# Vitis vinifera VIT_01s0011g05600, Gnk2-homologous domain-containing protein [F6HFE4]

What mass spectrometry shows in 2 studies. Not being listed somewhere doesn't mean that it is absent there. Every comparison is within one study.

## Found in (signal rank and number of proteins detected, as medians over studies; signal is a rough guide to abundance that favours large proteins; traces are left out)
leaf petiole | rank 260 of 3900 (1 study)
leaf petiole (Vitis vinifera with Grapevine red blotch virus) | rank 350 of 4000 (1 study)

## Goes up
veraison vs pre-veraison, in berry mesocarp of Niagara Rosada grapevine: 10× (n=3)
post-veraison vs pre-veraison, in berry mesocarp of Niagara Rosada grapevine: 25× (n=3)
post-veraison vs veraison, in berry mesocarp of Niagara Rosada grapevine: 2.2× (n=3)